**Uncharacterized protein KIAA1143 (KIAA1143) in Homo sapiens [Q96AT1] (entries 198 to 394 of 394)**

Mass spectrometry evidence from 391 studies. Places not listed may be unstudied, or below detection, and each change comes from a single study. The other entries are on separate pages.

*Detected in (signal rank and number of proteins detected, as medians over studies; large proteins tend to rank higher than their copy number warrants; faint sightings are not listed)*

lung endothelial cells	rank 4400 of 8500 (1 study)
luminal progenitor cells	rank 3700 of 5800 (1 study)
iPSC-derived astrocytes (Homo sapiens with JC polyomavirus)	rank 4200 of 7600 (1 study)
SD-1 cells	rank 3600 of 5700 (1 study)
lung adenocarcinoma cells	rank 4100 of 7100 (2 studies, 2300 to 5900)
SUM159PT cells	rank 3900 of 6400 (3 studies, 1800 to 4100)
MCF7 and T47D cells	rank 4200 of 7400 (1 study)
lung	rank 4800 of 9800 (2 studies, 3800 to 5900)
liver endothelial cells	rank 4500 of 8400 (1 study)
LP-1 cells	rank 4400 of 8100 (1 study)
SW1990 cells	rank 4100 of 7000 (1 study)
MOLM-13 cells	rank 3800 of 5800 (3 studies, 1400 to 5000)
HEL92.1.7 cells	rank 3800 of 5800 (1 study)
MCF-7 cells	rank 4300 of 7400 (9 studies, middle half 3500 to 4600)
MCF10A cells	rank 4500 of 8400 (2 studies, 4500 to 4600)
Huh7 cells	rank 4400 of 7900 (6 studies, 2100 to 5500)
cardiac endothelial cells	rank 4600 of 8400 (1 study)
A549-ACE2 cells	rank 3900 of 6000 (2 studies, 3700 to 4000)
PC-3 cells	rank 4300 of 7500 (5 studies, 3300 to 5500)
MelJuSo cells	rank 4100 of 6700 (1 study)
Ishikawa cells	rank 4100 of 6800 (1 study)
HFFF2 cells	rank 4100 of 6700 (1 study)
A549-ACE2 cells (Homo sapiens with Severe acute respiratory syndrome coronavirus 2)	rank 4000 of 6300 (1 study)
medulloblastoma	rank 4600 of 8200 (1 study)
pancreatic cancer cells	rank 4100 of 6300 (1 study)
Calu-3 cells (Homo sapiens with Severe acute respiratory syndrome coronavirus 2)	rank 4500 of 7500 (2 studies, 3600 to 5300)
medulloblastoma tumor	rank 4700 of 8300 (1 study)
RCC4 cells	rank 4100 of 6300 (1 study)
GP2d cells	rank 4100 of 6200 (1 study)
HPAC cells	rank 4100 of 6100 (1 study)
Mast97 cells	rank 4900 of 8700 (1 study)
pancreatic neuroendocrine neoplasm	rank 4400 of 7000 (1 study)
HaCaT cells	rank 4800 of 8400 (3 studies, 2500 to 5400)
A549-ACE2 cells (Homo sapiens with Severe acute respiratory syndrome-related coronavirus)	rank 3900 of 5700 (1 study)
iPSC-derived retinal pigment epithelium	rank 4500 of 7600 (1 study)
gastric cancer cell lines	rank 4500 of 7500 (1 study)
AsPC-1 cells	rank 4300 of 6700 (1 study)
skin tumor	rank 4300 of 6500 (1 study)
KM12 cells	rank 4300 of 6700 (1 study)
blood outgrowth endothelial cells	rank 4800 of 8300 (1 study)
U-87 MG cells	rank 4600 of 7400 (1 study)
H441 cells	rank 4700 of 7700 (2 studies)
hTERT RPE-1 cells	rank 4800 of 7800 (2 studies, 4400 to 5100)
293T cells	rank 4700 of 7600 (1 study)
ovarian tumor	rank 5100 of 8900 (1 study)
GAMG cells	rank 4700 of 7400 (1 study)
MAST109 cells	rank 5100 of 8700 (1 study)
urothelial cells (Homo sapiens with BK polyomavirus)	rank 4700 of 7500 (1 study)
fibroblasts	rank 4600 of 7000 (2 studies, 4400 to 4900)
293T cells (Homo sapiens with Severe acute respiratory syndrome coronavirus 2)	rank 4800 of 7600 (1 study)
SNU-423 cells	rank 4500 of 6600 (1 study)
urothelial cells	rank 4800 of 7500 (1 study)
BJ-5ta cells	rank 4500 of 6400 (1 study)
renal proximal tubular epithelial cells	rank 4800 of 7500 (1 study)
renal proximal tubular epithelial cells (Homo sapiens with BK polyomavirus)	rank 4800 of 7500 (1 study)
MEG-01 cells	rank 4900 of 7400 (1 study)
MIA PaCa-2 cells	rank 4700 of 7000 (3 studies, 3600 to 5100)
mesangial cells	rank 4700 of 6800 (1 study)
fibroblasts (Homo sapiens with Murine respirovirus)	rank 4900 of 7300 (1 study)
A549-hACE2 cells	rank 4700 of 6700 (1 study)
BT-20 cells	rank 5200 of 8100 (1 study)
cerebral organoids	rank 5000 of 7500 (3 studies, 3600 to 5200)
NCI-H929 cells	rank 5400 of 8500 (1 study)
articular chondrocytes	rank 5000 of 7200 (1 study)
valve interstitial cells	rank 5200 of 7600 (1 study)
cholangiocytes	rank 5100 of 7500 (1 study)
SW1463 cells	rank 5500 of 8600 (1 study)
colorectal tumor	rank 6000 of 10000 (1 study)
KCNR cells	rank 5600 of 8700 (1 study)
iPSC-derived dopaminergic neurons	rank 5600 of 8800 (1 study)
1321N1 cells	rank 6400 of 11000 (1 study)
LS1034 cells	rank 5500 of 7900 (1 study)
kidney tubular epithelial cells	rank 6400 of 9200 (1 study)
SK-MEL-28 cells	rank 7300 of 11000 (1 study)

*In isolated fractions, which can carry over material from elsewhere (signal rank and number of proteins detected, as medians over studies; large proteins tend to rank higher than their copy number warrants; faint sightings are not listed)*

MDA-MB-231 cells, perchloric acid-soluble fraction	rank 97 of 540 (1 study)
hippocampus, lysis buffer extract	rank 370 of 4300 (1 study)
hippocampus, RIPA buffer extract	rank 720 of 4200 (1 study)

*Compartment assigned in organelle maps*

cytosol	U2OS cells, A549 cells

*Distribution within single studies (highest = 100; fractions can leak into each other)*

haematopoietic and lymphoid cancer cell lines 100, prostate cancer cell lines 43, large intestine cancer cell lines 38, stomach cancer cell lines 36, down to thyroid cancer cells 13
T47D cells 100, CAL-51 cells 95, BT-20 cells 87, HCC1143 cells 77, down to MDA-MB-157 cells 52
embryoid bodies 100, induced pluripotent stem cells 95, foreskin fibroblasts 54
embryonic stem cells 100, embryoid bodies 75, foreskin fibroblasts 56
NB4 cells 100, U-937 cells 96, KG-1a cells 87, PL-21 cells 82, down to UT-7 cells 28
Jurkat cells 100, HEK293T cells 63, SK-N-AS cells 42, CAL-33 cells 37
Jurkat cells 100, SK-MEL-147 cells 79, NCI-H1975 cells 79, NCI-H2030 cells 78, down to MCF7 cells 27
NIH:OVCAR-3 cells 100, A2780 cells 86, ES-2 cells 34, IGROV1 cells 13, down to SK-OV-3 cells 3

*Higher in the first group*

22Rv1 prostate cancer cells vs benign RWPE-1 cells, both in MEM, in human 22Rv1 prostate cancer cells vs human RWPE-1 benign prostate epithelial cells: 2.2-fold (n=3)
NS1 G184R vs NS1 G184 virus (dsRNA-binding mutant, F103/M106 background), in human A549 cells: 1.6-fold (n=6)
24 h after induction vs uninduced, both DMSO vehicle, in chromatin fraction of human BLaER1 cells: 1.7-fold (n=3)
SARS-CoV-2 infection (24 h) vs mock, in human Calu-3 cells: 1.3-fold (n=3)
indisulam (24 h) vs DMSO, in human HCT116 cells: 1.6-fold (n=6)
chronic BRAF-inhibitor resistant vs parental, both DMSO-treated, in human K029A melanoma cells: 1.3-fold (n=3)
48 h after enzymatic dissociation vs undissociated monolayer, in human induced pluripotent stem cell-derived retinal pigment epithelium monolayers: 1.4-fold (n=3)

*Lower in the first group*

6 Gy irradiation (48 h) vs untreated, in PBRM1 knockout cells, in human 1BR3-hTERT immortalized fibroblasts: 2-fold (n=2)
PeS-9 (4 µM, 48 h) vs DMSO vehicle, in human 22Rv1 prostate cancer cells: 2.7-fold (n=3)
shRPL3 with RPL3L expression vs parental RPL3-expressing cells, both with doxycycline for 8 days, in human AC16 cardiomyocyte cell line cells: 1.5-fold (n=3)
EBV infection (14 days) vs uninfected, in primary B cells isolated from human peripheral blood and cultured: 1.4-fold (n=3)
EBV infection (28 days) vs uninfected, in primary B cells isolated from human peripheral blood and cultured: 1.5-fold (n=3)
cortical organoids (IDMA medium) vs undifferentiated iPSCs, in 10-week cortical organoids differentiated from human induced pluripotent stem cells vs human induced pluripotent stem cells (UCLiOO017-A-1 line): 5.3-fold (n=3)
embryoid body differentiation vs undifferentiated stem cells, in embryoid bodies differentiated from human HS980 embryonic stem cells vs human HS980 embryonic stem cells: 1.4-fold (n=3)
doxycycline-induced EWSR1-FLI1 knockdown vs untreated, in human EW-1 Ewing sarcoma cells with doxycycline-inducible EWSR1-FLI1 shRNA: 4.7-fold (n=3)
40 µM berberine vs DMSO control, in human HCT116 colon cancer cells: quantified only in control (n=3, technical repeats)
narciclasine (24 h) vs DMSO, in human HMC3 microglial cells: 1.5-fold (n=3)
Torin2 (24 h) vs DMSO, in human HMC3 microglial cells: 2.8-fold (n=3)
day 7 vs day 0 of differentiation, in human imBMEP-A immortalized bone marrow erythroid progenitor cells: 2.5-fold (n=8)
replicative senescent vs proliferative, in NP-40-soluble fraction of human IMR90 lung fibroblasts: 2.5-fold (n=4)
replicative senescent vs proliferative, both ATP-supplemented, in NP-40-soluble fraction of human IMR90 lung fibroblasts: 2.3-fold (n=4)
serum starvation (0.01% FBS, 1 day) vs complete medium, in proliferative early-passage human IMR90 lung fibroblasts: 2.5-fold (n=3)
induced hepatocytes vs iPSCs, both control, in induced hepatocytes differentiated from human iPSCs in culture vs human induced pluripotent stem cells: 2.9-fold (n=5)
day 8 vs day 0 of neuronal differentiation, in H9 human embryonic stem cells differentiating into induced neurons by NGN2 induction: 1.6-fold (n=2)
day 10 vs day 0 of neuronal differentiation, in H9 human embryonic stem cells differentiating into induced neurons by NGN2 induction: 1.6-fold (n=2)
day 12 vs day 0 of neuronal differentiation, in H9 human embryonic stem cells differentiating into induced neurons by NGN2 induction: 1.7-fold (n=2)
ATG12 knockout vs wild type, in day-12 induced neurons derived from human H9 embryonic stem cells: 1.9-fold (n=3)
day 17 of differentiation vs day 0, in human induced pluripotent stem cells differentiated into keratinocytes in culture: 2.7-fold (n=5)
day 3 of neuronal differentiation vs undifferentiated iPSCs, in human KOLF2.1J iPSCs differentiated into neurons in culture: 2.7-fold (n=5)
day 7 of neuronal differentiation vs undifferentiated iPSCs, in human KOLF2.1J iPSCs differentiated into neurons in culture: 8.7-fold (n=5)
day 10 of neuronal differentiation vs undifferentiated iPSCs, in human KOLF2.1J iPSCs differentiated into neurons in culture: 9.5-fold (n=5)
day 14 of neuronal differentiation vs undifferentiated iPSCs, in human KOLF2.1J iPSCs differentiated into neurons in culture: 11-fold (n=5); this study has 2 more such comparisons
day 5 vs day 0 of doxycycline-induced NGN3 differentiation, in human NGN3-inducible iPSC-derived neurons (NGN3m line) differentiated in culture: quantified only in Day 0 (n=3)
day 5 vs day 3 of doxycycline-induced NGN3 differentiation, in human NGN3-inducible iPSC-derived neurons (NGN3m line) differentiated in culture: quantified only in Day 3 (n=3)
day 7 of differentiation vs day 0 iPSCs, in human Ff-I01 iPSCs differentiated into hepatocyte-like cells in 2D culture: 2.8-fold (n=3)
day 9 of differentiation vs day 0 iPSCs, in human Ff-I01 iPSCs differentiated into hepatocyte-like cells in 2D culture: 4.9-fold (n=3)
day 11 of differentiation vs day 0 iPSCs, in human Ff-I01 iPSCs differentiated into hepatocyte-like cells in 2D culture: 4.7-fold (n=3)
day 13 of differentiation vs day 0 iPSCs, in human Ff-I01 iPSCs differentiated into hepatocyte-like cells in 2D culture: 4.9-fold (n=3); this study has 2 more such comparisons
imatinib vs untreated in K562, in human K562 chronic myeloid leukemia cells and their imatinib-resistant derivative ImR: 1.7-fold (n=4)
100 nM CG-428 (2 h) vs DMSO, in human KM-12 colorectal cancer cells: 1.6-fold (n=3)
differentiation day 1 (24 h) vs proliferating myoblasts (day -1), in immortalized human KM155C25 skeletal muscle satellite cells: 1.3-fold (n=3)
differentiation day 3 (72 h) vs proliferating myoblasts (day -1), in immortalized human KM155C25 skeletal muscle satellite cells: 1.4-fold (n=3)
differentiation day 4 (96 h) vs proliferating myoblasts (day -1), in immortalized human KM155C25 skeletal muscle satellite cells: 1.5-fold (n=3)
co-culture with neural progenitor cells vs spheroids alone, in human MCF-7 breast cancer cells FACS-sorted from 3D spheroids: 1.4-fold (n=4)
palbociclib (7 days) vs DMSO, in serum-containing medium, in human MDA-MB-231 breast cancer cells: 2.8-fold (n=2)
palbociclib (7 days) vs DMSO, serum-free medium for the last 24 h, in human MDA-MB-231 breast cancer cells: 2.6-fold (n=3)
JPH203 vs untreated, in human MIA PaCa-2 pancreatic cancer cells: 1.9-fold (n=3)
100 nM crenolanib vs DMSO control, in human MOLM-14 acute myeloid leukemia cells: 1.3-fold (n=3)
PRLX-93936 (500 nM, 10 h) vs DMSO, in human PANC-1 pancreatic cancer cells: 1.9-fold (n=3)
day 59 duct-like organoids vs day 13 pancreatic progenitors, in pancreatic cells differentiated in vitro from human embryonic stem cell line HUES8: 1.8-fold (n=3)
500 nM brequinar (7 days) vs DMSO, in human PaTu-8902 pancreatic cancer cells: 1.5-fold (n=3)
ZNF217 knockout vs wild type, in human RC-K8 lymphoma cell clones: 1.8-fold (n=4)
day 3 vs day 0 of neuronal induction, 2D culture, in human ReNcell neural stem cells differentiated into neurons: 1.5-fold (n=2)
day 8 vs day 0 of neuronal induction, 2D culture, in human ReNcell neural stem cells differentiated into neurons: 1.6-fold (n=2)
day 18 vs day 0 of neuronal induction, 2D culture, in human ReNcell neural stem cells differentiated into neurons: 2.4-fold (n=2)
day 8 vs day 0 of neuronal induction, 3D culture, in human ReNcell neural stem cells differentiated into neurons: 1.7-fold (n=2)
day 18 vs day 0 of neuronal induction, 3D culture, in human ReNcell neural stem cells differentiated into neurons: 3.6-fold (n=2)
palbociclib 6 days vs 2 days, in human RPE1 cells arrested in G1 with palbociclib: 1.4-fold (n=3)
palbociclib alone (enlarged) vs palbociclib plus Torin1 for 6 days, in human RPE1 cells arrested in G1 with palbociclib: 1.4-fold (n=3)
enlarged cells vs contact-inhibited cells, both in palbociclib for 6 days, in human RPE1 cells arrested in G1 with palbociclib: 1.4-fold (n=3)
10 µM TBBPA vs DMSO (8 days), in in vitro differentiated human SGBS adipocytes: 1.6-fold (n=4)
retinoic acid in 10% FBS for 6 days vs undifferentiated, in human SH-SY5Y neuroblastoma cells: 1.7-fold (n=3)
retinoic acid then retinoic acid plus TPA in 10% FBS for 6 days vs undifferentiated, in human SH-SY5Y neuroblastoma cells: 1.8-fold (n=3)
retinoic acid in 3% FBS for 6 days vs undifferentiated, in human SH-SY5Y neuroblastoma cells: 1.7-fold (n=3)
differentiation for 10 days vs undifferentiated, wild type, in human SH-SY5Y neuroblastoma cells: 1.7-fold (n=3)
2 days after wounding vs 1 day after wounding, in full-thickness skin biopsies from leg wounds of healthy older adults: 2.6-fold (n=14)
7 days after wounding vs 1 day after wounding, in full-thickness skin biopsies from leg wounds of healthy older adults: 2.4-fold (n=14)
EPEC-1 TirAA infection (2 h) vs uninfected, in human SNU-C5 colorectal cancer cells: 1.3-fold (n=2)
DON vs untreated, in human U1 promonocytic cells latently infected with HIV-1: 1.5-fold (n=3)
DON plus prostratin vs untreated, in human U1 promonocytic cells latently infected with HIV-1: 1.6-fold (n=3)
DON vs untreated, in human U937 promonocytic cells: 1.8-fold (n=3)
DON plus prostratin vs untreated, in human U937 promonocytic cells: 2.1-fold (n=3)

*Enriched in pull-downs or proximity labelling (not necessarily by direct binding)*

BirA*-FTO pull-down vs NLS-BirA*, in streptavidin BioID pull-downs from human HEK293 T-REx Flp-In cells: 2.1-fold (n=4)
BirA*-METTL3 (N-terminal) pull-down vs BirA* alone, in streptavidin BioID pull-downs from human HEK293 T-REx Flp-In cells: 2-fold (n=4)
TurboID-TTC5 pull-down vs untagged cells, both DMSO, in streptavidin pull-downs of biotinylated proteins from human Flp-In T-REx HEK293 cells: 2.5-fold (n=2)
EHMT2-BirA*Flag pull-down vs BirA*Flag alone, in streptavidin pull-downs from human HEK293 cells: 6.7-fold (n=3)
tLT330-BirA*Flag pull-down vs BirA*Flag alone, in streptavidin pull-downs from human HEK293 cells: 5.1-fold (n=3)
TurboID-Δ133p53α pull-down vs TurboID alone, in streptavidin pull-downs from human U2OS Flp-In T-REx cells expressing TurboID fusions, induced with tetracycline for 24 h: quantified only in Δ133p53α (n=3)
TurboID-Δ40p53α pull-down vs TurboID alone, in streptavidin pull-downs from human U2OS Flp-In T-REx cells expressing TurboID fusions, induced with tetracycline for 24 h: quantified only in Δ40p53α (n=3)

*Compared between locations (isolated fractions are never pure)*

nucleus vs cytosol, resting cells, in Homo sapiens CD4+ T cells: 5.2-fold lower (n=3)
membrane/organelle fraction vs cytosol, resting cells, in Homo sapiens CD4+ T cells: 2.6-fold lower (n=3)
fibroblasts vs iPSCs, in Homo sapiens: 1.8-fold lower (n=3)
foreskin fibroblasts vs H9 embryonic stem cells, in Homo sapiens: 1.5-fold lower (n=3)
foreskin fibroblasts vs HS980 embryonic stem cells, in Homo sapiens: 1.8-fold lower (n=3)
HepG2 cells vs PH5CH hepatocytes, in Homo sapiens: 1.9-fold lower (n=3)
KURAMOCHI vs NIHOVCAR3 cells, in Homo sapiens: 11-fold lower (n=6)
hSYN1::dTomato+ neurons vs SOX2::EGFP+ progenitors at day 40, in Homo sapiens: 1.3-fold lower (n=3)
hSYN1::dTomato+ neurons vs SOX2::EGFP+ progenitors at day 60, in Homo sapiens: 1.4-fold lower (n=3)
hSYN1::dTomato+ neurons vs SOX2::EGFP+ progenitors at day 90, in Homo sapiens: 1.3-fold lower (n=3)
hSYN1::dTomato+ neurons vs SOX2::EGFP+ progenitors at day 120, in Homo sapiens: 1.5-fold lower (n=3)

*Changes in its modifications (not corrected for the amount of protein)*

K117 acetylation (Q96AT1): MS-275 (3 µM, 24 h) vs untreated, in human HAP1 cells: 1.9-fold higher (n=3)
K132 acetylation (Q96AT1): HDAC3 knockout with catalytically inactive HDAC3 vs wild type, in human HAP1 cells: 1.6-fold lower (n=3)
K137 acetylation (Q96AT1): MS-275 (3 µM, 24 h) vs untreated, in human HAP1 cells: 1.4-fold lower (n=3)
K36 acetylation (Q96AT1): MS-275 (3 µM, 24 h) vs untreated, in human HAP1 cells: 1.3-fold lower (n=3)
K36 acetylation (Q96AT1): HDAC3 knockout with catalytically inactive HDAC3 vs wild type, in human HAP1 cells: 1.4-fold lower (n=3)
S115 phosphorylation (Q96AT1): vvDD-IL2 vaccinia virus infection vs mock, in human PANC-1 pancreatic carcinoma cells: 1.7-fold lower (n=4)
S115 phosphorylation (Q96AT1): USP7 inhibitor (4 h) vs untreated, in human retinal pigment epithelial cells: 1.5-fold higher (n=2)
S115 phosphorylation (Q96AT1): okadaic acid vs untreated, in human retinal pigment epithelial cells: 1.5-fold higher (n=3)
S115 phosphorylation (Q96AT1): 8 days vs 0 min of differentiation, in human pluripotent stem cells differentiating into cerebral organoids: 1.9-fold lower (n=4)
S115 phosphorylation (Q96AT1): LB-100 (4 µM, 12 h) vs untreated, in human SW-480 colorectal adenocarcinoma cells: quantified only in LB-100 (n=4)
S142 phosphorylation (Q96AT1): DYRK1A(WT)-SFB overexpression vs parental, in human RPE-1 retinal pigment epithelial cells: 1.9-fold lower (n=4)
S142 phosphorylation (Q96AT1): kinase-dead DYRK1A(K188R)-SFB vs wild-type DYRK1A-SFB overexpression, in human RPE-1 retinal pigment epithelial cells: 1.8-fold higher (n=4)
S146 phosphorylation (Q96AT1): 30 min anti-IgM stimulation vs unstimulated, both with DMSO solvent, in human BL-2 Burkitt lymphoma cells: 1.7-fold lower (n=2)
S146 phosphorylation (Q96AT1): overnight delay vs direct processing, both snap-frozen, in mononuclear cells from acute myeloid leukemia patient blood, snap-frozen: 2.7-fold lower (n=2)
S146 phosphorylation (Q96AT1): cisplatin for 24 h vs untreated, V5 control cells, in human OVCAR5 ovarian cancer cells: 3.3-fold lower (n=4)
S146 phosphorylation (Q96AT1): cisplatin for 24 h vs untreated, V5-CT45 cells, in human OVCAR5 ovarian cancer cells: 4-fold lower (n=4)
S146 phosphorylation (Q96AT1): brigatinib (2.5 µM, 1 h) vs untreated, in human OVCAR-8 ovarian cancer cells: 2.6-fold lower (n=3)
S146 phosphorylation (Q96AT1): brigatinib (2.5 µM, 24 h) vs untreated, in human OVCAR-8 ovarian cancer cells: 2.4-fold lower (n=3)
S146 phosphorylation (Q96AT1): DYRK1A(WT)-SFB overexpression vs parental, in human RPE-1 retinal pigment epithelial cells: 1.3-fold lower (n=4)
S50 phosphorylation (Q96AT1): CT45 siRNA vs control siRNA, untreated, in human 59M ovarian cancer cells: 1.8-fold lower (n=4)
S50 phosphorylation (Q96AT1): cisplatin for 24 h vs untreated, V5-CT45 cells, in human OVCAR5 ovarian cancer cells: 1.5-fold higher (n=4)